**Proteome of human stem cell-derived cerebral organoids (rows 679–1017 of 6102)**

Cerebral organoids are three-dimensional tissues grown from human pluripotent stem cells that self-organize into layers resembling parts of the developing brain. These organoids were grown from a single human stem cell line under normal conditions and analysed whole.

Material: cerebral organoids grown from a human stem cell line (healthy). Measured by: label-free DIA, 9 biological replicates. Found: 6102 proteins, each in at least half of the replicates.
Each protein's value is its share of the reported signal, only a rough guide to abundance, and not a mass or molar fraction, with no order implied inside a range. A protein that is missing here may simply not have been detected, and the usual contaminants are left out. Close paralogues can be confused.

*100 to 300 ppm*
Gene	Accession	Protein name
AASS	Q9UDR5	Alpha-aminoadipic semialdehyde synthase, mitochondrial
ABI2	Q9NYB9	Abl interactor 2
ACADSB	P45954	Short/branched chain specific acyl-CoA dehydrogenase, mitochondrial
ACAT2	Q9BWD1	Acetyl-CoA acetyltransferase, cytosolic
ACOT2/ACOT1	P49753	Acyl-coenzyme A thioesterase 2, mitochondrial
ACP1	P24666	Low molecular weight phosphotyrosine protein phosphatase
ACP2	P11117	Lysosomal acid phosphatase
ACTN1	P12814	Alpha-actinin-1
ADK	P55263	Adenosine kinase
ADRM1	Q16186	Proteasomal ubiquitin receptor ADRM1
ADSL	P30566	Adenylosuccinate lyase
ADSS2	P30520	Adenylosuccinate synthetase isozyme 2
AEBP1	Q8IUX7	Adipocyte enhancer-binding protein 1
AGA	P20933	N(4)-(beta-N-acetylglucosaminyl)-L-asparaginase
AHCYL1	O43865	S-adenosylhomocysteine hydrolase-like protein 1
AHCYL2	Q96HN2	Adenosylhomocysteinase 3
AIFM1	O95831	Apoptosis-inducing factor 1, mitochondrial
AKAP12	Q02952	A-kinase anchor protein 12
ALMS1	Q8TCU4	Centrosome-associated protein ALMS1
AMPH	P49418	Amphiphysin
ANK2	Q01484	Ankyrin-2
AP2B1	P63010	AP-2 complex subunit beta
ARGLU1	Q9NWB6	Arginine and glutamate-rich protein 1
ARPC5L	Q9BPX5	Actin-related protein 2/3 complex subunit 5-like protein
ATP1B1	P05026	Sodium/potassium-transporting ATPase subunit beta-1
ATP5F1C	P36542	ATP synthase F(1) complex subunit gamma, mitochondrial
ATP5IF1	Q9UII2	ATPase inhibitor, mitochondrial
ATP6V1E1	P36543	V-type proton ATPase subunit E 1
ATXN2L	Q8WWM7	Ataxin-2-like protein
BANF1	O75531	Barrier-to-autointegration factor
BIN1	O00499	Myc box-dependent-interacting protein 1
BSG	P35613	Basigin
CACNA2D1	P54289	Voltage-dependent calcium channel subunit alpha-2/delta-1
CACNA2D2	Q9NY47	Voltage-dependent calcium channel subunit alpha-2/delta-2
CALB1	P05937	Calbindin
CALD1	Q05682	Caldesmon
CAP1	Q01518	Adenylyl cyclase-associated protein 1
CAPN1	P07384	Calpain-1 catalytic subunit
CAPZA1	P52907	F-actin-capping protein subunit alpha-1
CAPZA2	P47755	F-actin-capping protein subunit alpha-2
CARS1	P49589	Cysteine--tRNA ligase, cytoplasmic
CASP3	P42574	Caspase-3
CASP6	P55212	Caspase-6
CAT	P04040	Catalase
CCDC6	Q16204	Coiled-coil domain-containing protein 6
CCS	O14618	Copper chaperone for superoxide dismutase
CCT2	P78371	T-complex protein 1 subunit beta
CCT4	P50991	T-complex protein 1 subunit delta
CCT6A	P40227	T-complex protein 1 subunit zeta
CD44	P16070	CD44 antigen
CDC42	P60953	Cell division control protein 42 homolog
CDC42EP4	Q9H3Q1	Cdc42 effector protein 4
CEP170	Q5SW79	Centrosomal protein of 170 kDa
CHMP4B	Q9H444	Charged multivesicular body protein 4b
CHMP5	Q9NZZ3	Charged multivesicular body protein 5
CIRBP	Q14011	Cold-inducible RNA-binding protein
CLIC4	Q9Y696	Chloride intracellular channel protein 4
CLSTN1	O94985	Calsyntenin-1
CNBP	P62633	CCHC-type zinc finger nucleic acid binding protein
CNN3	Q15417	Calponin-3
CNP	P09543	2',3'-cyclic-nucleotide 3'-phosphodiesterase
CNPY3	Q9BT09	Protein canopy homolog 3
COL1A2	P08123	Collagen alpha-2(I) chain
COL4A2	P08572	Collagen alpha-2(IV) chain
COLGALT1	Q8NBJ5	Procollagen galactosyltransferase 1
COLGALT2	Q8IYK4	Procollagen galactosyltransferase 2
COPA	P53621	Coatomer subunit alpha
CORO1B	Q9BR76	Coronin-1B
CORO6/CORO1C	Q6QEF8	Coronin-6
COTL1	Q14019	Coactosin-like protein
CRABP2	P29373	Cellular retinoic acid-binding protein 2
CRK	P46108	Adapter molecule crk
CRYM	Q14894	Ketimine reductase mu-crystallin
CSNK2B	P67870	Casein kinase II subunit beta
CSTF2/CSTF2T	P33240	Cleavage stimulation factor subunit 2
CTH	P32929	Cystathionine gamma-lyase
CTSC	P53634	Dipeptidyl peptidase 1
CZIB	Q9NWV4	CXXC motif containing zinc binding protein
DARS1	P14868	Aspartate--tRNA ligase, cytoplasmic
DBI	P07108	Acyl-CoA-binding protein
DHX9	Q08211	ATP-dependent RNA helicase A
DKC1	O60832	H/ACA ribonucleoprotein complex subunit DKC1
DNAJA2	O60884	DnaJ homolog subfamily A member 2
DNAJC8	O75937	DnaJ homolog subfamily C member 8
DNPEP	Q9ULA0	Aspartyl aminopeptidase
DNPH1	O43598	5-hydroxymethyl-dUMP N-hydrolase
DTD1	Q8TEA8	D-aminoacyl-tRNA deacylase 1
DUT	P33316	Deoxyuridine 5'-triphosphate nucleotidohydrolase, mitochondrial
ECI1	P42126	Enoyl-CoA delta isomerase 1, mitochondrial
EEA1	Q15075	Early endosome antigen 1
EFTUD2	Q15029	116 kDa U5 small nuclear ribonucleoprotein component
EIF2S3	P41091	Eukaryotic translation initiation factor 2 subunit 3
EIF3B	P55884	Eukaryotic translation initiation factor 3 subunit B
EIF4A3	P38919	Eukaryotic initiation factor 4A-III
ELAVL1	Q15717	ELAV-like protein 1
ENAH	Q8N8S7	Protein enabled homolog
EPB41L1	Q9H4G0	Band 4.1-like protein 1
EPB41L3	Q9Y2J2	Band 4.1-like protein 3
EPHX2	P34913	Bifunctional epoxide hydrolase 2
EPRS1	P07814	Bifunctional glutamate/proline--tRNA ligase
ERAP1	Q9NZ08	Endoplasmic reticulum aminopeptidase 1
FAH	P16930	Fumarylacetoacetase
FAHD1	Q6P587	Oxaloacetate tautomerase FAHD1, mitochondrial
FARSA	Q9Y285	Phenylalanine--tRNA ligase alpha subunit
FBL	P22087	rRNA 2'-O-methyltransferase fibrillarin
FBLL1	A6NHQ2	RNA 2'-O-methyltransferase FBLL1
FBN1	P35555	Fibrillin-1
FBN2	P35556	Fibrillin-2
FUCA2	Q9BTY2	Plasma alpha-L-fucosidase
G6PD	P11413	Glucose-6-phosphate 1-dehydrogenase
GALM	Q96C23	Galactose mutarotase
GART	P22102	Trifunctional purine biosynthetic protein adenosine-3
GATM	P50440	Glycine amidinotransferase, mitochondrial
GFUS	Q13630	GDP-L-fucose synthase
GLUL	P15104	Glutamine synthetase
GMPPB	Q9Y5P6	Mannose-1-phosphate guanylyltransferase catalytic subunit beta
GMPR	P36959	GMP reductase 1
GMPR2	Q9P2T1	GMP reductase 2
GNAS	P63092	Guanine nucleotide-binding protein G(s) subunit alpha isoforms short
GNB2	P62879	Guanine nucleotide-binding protein G(I)/G(S)/G(T) subunit beta-2
GNPDA1	P46926	Glucosamine-6-phosphate deaminase 1
GPX4	P36969	Phospholipid hydroperoxide glutathione peroxidase GPX4
GRB2	P62993	Growth factor receptor-bound protein 2
GTPBP1	O00178	GTP-binding protein 1
GYG1	P46976	Glycogenin-1
H6PD	O95479	GDH/6PGL endoplasmic bifunctional protein
HADHA	P40939	Trifunctional enzyme subunit alpha, mitochondrial
HCFC1	P51610	Host cell factor 1
HGS	O14964	Hepatocyte growth factor-regulated tyrosine kinase substrate
HIBADH	P31937	3-hydroxyisobutyrate dehydrogenase, mitochondrial
HMCN1	Q96RW7	Hemicentin-1
HMGB2	P26583	High mobility group protein B2
HNRNPA0	Q13151	Heterogeneous nuclear ribonucleoprotein A0
HNRNPH3	P31942	Heterogeneous nuclear ribonucleoprotein H3
HSD17B8	Q92506	(3R)-3-hydroxyacyl-CoA dehydrogenase
HTRA1	Q92743	Serine protease HTRA1
HYOU1	Q9Y4L1	Hypoxia up-regulated protein 1
IGFBP5	P24593	Insulin-like growth factor-binding protein 5
ILF3	Q12906	Interleukin enhancer-binding factor 3
KBTBD11	O94819	Kelch repeat and BTB domain-containing protein 11
KHDRBS1	Q07666	KH domain-containing, RNA-binding, signal transduction-associated protein 1
KIF5B	P33176	Kinesin-1 heavy chain
KIF7	Q2M1P5	Kinesin-like protein KIF7
KRT18	P05783	Keratin, type I cytoskeletal 18
KTN1	Q86UP2	Kinectin
KYAT3	Q6YP21	Kynurenine--oxoglutarate transaminase 3
LAMP1	P11279	Lysosome-associated membrane glycoprotein 1
LARP1	Q6PKG0	La-related protein 1
LARS1	Q9P2J5	Leucine--tRNA ligase, cytoplasmic
LGALS1	P09382	Galectin-1
LGALS3	P17931	Galectin-3
LHPP	Q9H008	Phospholysine phosphohistidine inorganic pyrophosphate phosphatase
LLGL1	Q15334	Lethal(2) giant larvae protein homolog 1
LMCD1	Q9NZU5	LIM and cysteine-rich domains protein 1
LRRC47	Q8N1G4	Leucine-rich repeat-containing protein 47
MAN2B2	Q9Y2E5	Epididymis-specific alpha-mannosidase
MANBA	O00462	Beta-mannosidase
MAPK1	P28482	Mitogen-activated protein kinase 1
MAT2B	Q9NZL9	Methionine adenosyltransferase 2 subunit beta
MATR3	P43243	Matrin-3
MCCC2	Q9HCC0	Methylcrotonoyl-CoA carboxylase beta chain, mitochondrial
MDK	P21741	Midkine
MESD	Q14696	LRP chaperone MESD
MFAP2	P55001	Microfibrillar-associated protein 2
MLF2	Q15773	Myeloid leukemia factor 2
MMUT	P22033	Methylmalonyl-CoA mutase, mitochondrial
MOGS	Q13724	Mannosyl-oligosaccharide glucosidase
MPST	P25325	3-mercaptopyruvate sulfurtransferase
MYDGF	Q969H8	Myeloid-derived growth factor
MYH9	P35579	Myosin-9
MYL6	P60660	Myosin light polypeptide 6
MYL9	P24844	Myosin regulatory light polypeptide 9
NADK2	Q4G0N4	NAD kinase 2, mitochondrial
NAE1	Q13564	NEDD8-activating enzyme E1 regulatory subunit
NANS	Q9NR45	N-acetylneuraminate-9-phosphate synthase
NAPG	Q99747	Gamma-soluble NSF attachment protein
NAPRT	Q6XQN6	Nicotinate phosphoribosyltransferase
NAXD	Q8IW45	ATP-dependent (S)-NAD(P)H-hydrate dehydratase
NBR1	Q14596	Next to BRCA1 gene 1 protein
NEDD8	Q15843	Ubiquitin-like protein NEDD8
NEFL	P07196	Neurofilament light polypeptide
NEO1	Q92859	Neogenin
NHERF1	O14745	Na(+)/H(+) exchange regulatory cofactor NHE-RF1
NIT2	Q9NQR4	Omega-amidase NIT2
NLN	Q9BYT8	Neurolysin, mitochondrial
NME2	P22392	Nucleoside diphosphate kinase B
NMT1	P30419	Glycylpeptide N-tetradecanoyltransferase 1
NOLC1	Q14978	Nucleolar and coiled-body phosphoprotein 1
NOP58	Q9Y2X3	Nucleolar protein 58
NRCAM	Q92823	Neuronal cell adhesion molecule
NSF	P46459	Vesicle-fusing ATPase
NT5C2	P49902	Cytosolic purine 5'-nucleotidase
NTM	Q9P121	Neurotrimin
NUCB1	Q02818	Nucleobindin-1
NUDC	Q9Y266	Nuclear migration protein nudC
NUDT21	O43809	Cleavage and polyadenylation specificity factor subunit 5
NUDT3	O95989	Diphosphoinositol polyphosphate phosphohydrolase 1
NUDT5	Q9UKK9	ADP-sugar pyrophosphatase
OGDHL	Q9ULD0	2-oxoglutarate dehydrogenase-like, mitochondrial
OLA1	Q9NTK5	Obg-like ATPase 1
OXA1L	Q15070	Mitochondrial inner membrane protein OXA1L
P4HA1	P13674	Prolyl 4-hydroxylase subunit alpha-1
PABPC1	P11940	Polyadenylate-binding protein 1
PALM	O75781	Paralemmin-1
PARP1	P09874	Poly [ADP-ribose] polymerase 1
PCBP1	Q15365	Poly(rC)-binding protein 1
PCBP2	Q15366	Poly(rC)-binding protein 2
PCBP3/PCBP1/PCBP2	P57721	Poly(rC)-binding protein 3
PCMT1	P22061	Protein-L-isoaspartate(D-aspartate) O-methyltransferase
PCNA	P12004	Proliferating cell nuclear antigen
PCYOX1	Q9UHG3	Prenylcysteine oxidase 1
PDCD5	O14737	Programmed cell death protein 5
PDLIM5	Q96HC4	PDZ and LIM domain protein 5
PFAS	O15067	Phosphoribosylformylglycinamidine synthase
PGLS	O95336	6-phosphogluconolactonase
PHF5A	Q7RTV0	PHD finger-like domain-containing protein 5A
PHYHIPL	Q96FC7	Phytanoyl-CoA hydroxylase-interacting protein-like
PIN1	Q13526	Peptidyl-prolyl cis-trans isomerase NIMA-interacting 1
PLEC	Q15149	Plectin
PLPBP	O94903	Pyridoxal phosphate homeostasis protein
PNP	P00491	Purine nucleoside phosphorylase
PPIG	Q13427	Peptidyl-prolyl cis-trans isomerase G
PPIL1	Q9Y3C6	Peptidyl-prolyl cis-trans isomerase-like 1
PPM1B	O75688	Protein phosphatase 1B
PPP1CA	P62136	Serine/threonine-protein phosphatase PP1-alpha catalytic subunit
PPP1R12A	O14974	Protein phosphatase 1 regulatory subunit 12A
PPP1R1B	Q9UD71	Protein phosphatase 1 regulatory subunit 1B
PPP2CA	P67775	Serine/threonine-protein phosphatase 2A catalytic subunit alpha isoform
PPP2R1A	P30153	Serine/threonine-protein phosphatase 2A 65 kDa regulatory subunit A alpha isoform
PPP2R2A	P63151	Serine/threonine-protein phosphatase 2A 55 kDa regulatory subunit B alpha isoform
PRPF40A	O75400	Pre-mRNA-processing factor 40 homolog A
PRPSAP2	O60256	Phosphoribosyl pyrophosphate synthase-associated protein 2
PRR36	Q9H6K5	Proline-rich protein 36
PSMB7	Q99436	Proteasome subunit beta type-7
PSMD1	Q99460	26S proteasome non-ATPase regulatory subunit 1
PSMD10	O75832	26S proteasome non-ATPase regulatory subunit 10
PSMD12	O00232	26S proteasome non-ATPase regulatory subunit 12
PSMD13	Q9UNM6	26S proteasome non-ATPase regulatory subunit 13
PSMD14	O00487	26S proteasome non-ATPase regulatory subunit 14
PSMD6	Q15008	26S proteasome non-ATPase regulatory subunit 6
PSMD8	P48556	26S proteasome non-ATPase regulatory subunit 8
PSME1	Q06323	Proteasome activator complex subunit 1
PTBP1	P26599	Polypyrimidine tract-binding protein 1
PTGR1	Q14914	Prostaglandin reductase 1
PTGR2	Q8N8N7	Prostaglandin reductase 2
PTN	P21246	Pleiotrophin
QKI	Q96PU8	KH domain-containing RNA-binding protein QKI
RAB5B	P61020	Ras-related protein Rab-5B
RAB5C	P51148	Ras-related protein Rab-5C
RAB6A/RAB6B	P20340	Ras-related protein Rab-6A
RABEP1	Q15276	Rab GTPase-binding effector protein 1
RAC3/RAC1	P60763	Ras-related C3 botulinum toxin substrate 3
RAD23A	P54725	UV excision repair protein RAD23 homolog A
RAP1B/RAP1A	P61224	Ras-related protein Rap-1b
RBM8A	Q9Y5S9	RNA-binding protein 8A
RCC1	P18754	Regulator of chromosome condensation
RHOC/RHOA	P08134	Rho-related GTP-binding protein RhoC
RNMT	O43148	mRNA cap guanine-N(7) methyltransferase
RNPS1	Q15287	RNA-binding protein with serine-rich domain 1
RPL13	P26373	Large ribosomal subunit protein eL13
RPL13A	P40429	Large ribosomal subunit protein uL13
RPL28	P46779	Large ribosomal subunit protein eL28
RPL31	P62899	Large ribosomal subunit protein eL31
RPL36	Q9Y3U8	Large ribosomal subunit protein eL36
RPL38	P63173	Large ribosomal subunit protein eL38
RPL9	P32969	Large ribosomal subunit protein uL6
RPLP2	P05387	Large ribosomal subunit protein P2
RPS12	P25398	Small ribosomal subunit protein eS12
RPS19	P39019	Small ribosomal subunit protein eS19
RPS20	P60866	Small ribosomal subunit protein uS10
RPS3	P23396	Small ribosomal subunit protein uS3
RPS3A	P61247	Small ribosomal subunit protein eS1
RPS5	P46782	Small ribosomal subunit protein uS7
RPS9	P46781	Small ribosomal subunit protein uS4
RUVBL1	Q9Y265	RuvB-like 1
S100A11	P31949	Protein S100-A11
S100A6	P06703	Protein S100-A6
SAE1	Q9UBE0	SUMO-activating enzyme subunit 1
SAFB2	Q14151	Scaffold attachment factor B2
SART1	O43290	U4/U6.U5 tri-snRNP-associated protein 1
SCP2	P22307	Sterol carrier protein 2
SDHB	P21912	Succinate dehydrogenase [ubiquinone] iron-sulfur subunit, mitochondrial
SEC13	P55735	Protein SEC13 homolog
SEC31A	O94979	Protein transport protein Sec31A
SEPTIN5	Q99719	Septin-5
SEPTIN9	Q9UHD8	Septin-9
SERBP1	Q8NC51	SERPINE1 mRNA-binding protein 1
SERPINF1	P36955	Pigment epithelium-derived factor
SF3A1	Q15459	Splicing factor 3A subunit 1
SH3GLB2	Q9NR46	Endophilin-B2
SHTN1	A0MZ66	Shootin-1
SLC2A1	P11166	Solute carrier family 2, facilitated glucose transporter member 1
SMOC1	Q9H4F8	SPARC-related modular calcium-binding protein 1
SNRPA	P09012	U1 small nuclear ribonucleoprotein A
SNRPD2	P62316	Small nuclear ribonucleoprotein Sm D2
SORD	Q00796	Sorbitol dehydrogenase
SPON1	Q9HCB6	Spondin-1
SPTBN1	Q01082	Spectrin beta chain, non-erythrocytic 1
SRP9	P49458	Signal recognition particle 9 kDa protein
SRSF10	O75494	Serine/arginine-rich splicing factor 10
SRSF9	Q13242	Serine/arginine-rich splicing factor 9
STRAP	Q9Y3F4	Serine-threonine kinase receptor-associated protein
STRN4	Q9NRL3	Striatin-4
STXBP1	P61764	Syntaxin-binding protein 1
SUB1	P53999	Activated RNA polymerase II transcriptional coactivator p15
SUCLG2	Q96I99	Succinate--CoA ligase [GDP-forming] subunit beta, mitochondrial
SUMO1	P63165	Small ubiquitin-related modifier 1
TAF15	Q92804	TATA-binding protein-associated factor 2N
TCERG1	O14776	Transcription elongation regulator 1
THYN1	Q9P016	Thymocyte nuclear protein 1
TMOD2	Q9NZR1	Tropomodulin-2
TMOD3	Q9NYL9	Tropomodulin-3
TOLLIP	Q9H0E2	Toll-interacting protein
TP53I3	Q53FA7	Quinone oxidoreductase PIG3
TPM3	P06753	Tropomyosin alpha-3 chain
TPP2	P29144	Tripeptidyl-peptidase 2
TPPP	O94811	Tubulin polymerization-promoting protein
TRA2B	P62995	Transformer-2 protein homolog beta
TRIM2	Q9C040	Tripartite motif-containing protein 2
TST	Q16762	Thiosulfate sulfurtransferase
TXN	P10599	Thioredoxin
TXNDC12	O95881	Thioredoxin domain-containing protein 12
TXNDC17	Q9BRA2	Thioredoxin domain-containing protein 17
TXNDC5	Q8NBS9	Thioredoxin domain-containing protein 5
UBA3	Q8TBC4	NEDD8-activating enzyme E1 catalytic subunit
UBAP2L	Q14157	Ubiquitin-associated protein 2-like
UBE2I	P63279	SUMO-conjugating enzyme UBC9
UBE2N	P61088	Ubiquitin-conjugating enzyme E2 N
UBE2V1/UBE2V2	Q13404	Ubiquitin-conjugating enzyme E2 variant 1
UBQLN2	Q9UHD9	Ubiquilin-2
UGGT1	Q9NYU2	UDP-glucose:glycoprotein glucosyltransferase 1
USP5	P45974	Ubiquitin carboxyl-terminal hydrolase 5
VAT1L	Q9HCJ6	Synaptic vesicle membrane protein VAT-1 homolog-like
VPS26B	Q4G0F5	Vacuolar protein sorting-associated protein 26B
VPS29	Q9UBQ0	Vacuolar protein sorting-associated protein 29
WARS1	P23381	Tryptophan--tRNA ligase, cytoplasmic
WBP11	Q9Y2W2	WW domain-binding protein 11
WDR44	Q5JSH3	WD repeat-containing protein 44
WDR77	Q9BQA1	Methylosome protein WDR77